Homo sapiens PAPD5 – Non-canonical poly(A) RNA polymerase PAPD5 [H3BQM0]

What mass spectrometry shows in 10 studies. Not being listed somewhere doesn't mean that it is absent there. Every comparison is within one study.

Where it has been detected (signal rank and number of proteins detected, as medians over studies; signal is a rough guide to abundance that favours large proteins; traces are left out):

• NALM-6 cells: #3500 of 8100 (1 study)
• giant cell tumor of bone cells: #3400 of 7000 (1 study)
• K562 cells: #3500 of 7100 (2 studies, 3400 to 3700)
• T2 cells: #2900 of 4700 (1 study)
• bone marrow mesenchymal stem cells: #3900 of 7100 (1 study)
• osteosarcoma cells: #4100 of 7100 (1 study)
• iPSC-derived astrocytes (Homo sapiens with JC polyomavirus): #5100 of 7600 (1 study)
• kidney tubular epithelial cells: #5800 of 9200 (1 study)

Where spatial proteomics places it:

• nucleus: NCI-H1975 cells, NCI-H2009 cells, NCI-H727 cells, CFBE41o- cells

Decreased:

• day 21 of differentiation vs day 0 iPSCs, in human Ff-I01 iPSCs differentiated into hepatocyte-like cells in 2D culture: 1.6x (n=3)

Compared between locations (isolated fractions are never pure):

• nucleus vs cytosol, resting cells, in Homo sapiens CD4+ T cells: 4.1x higher (n=3)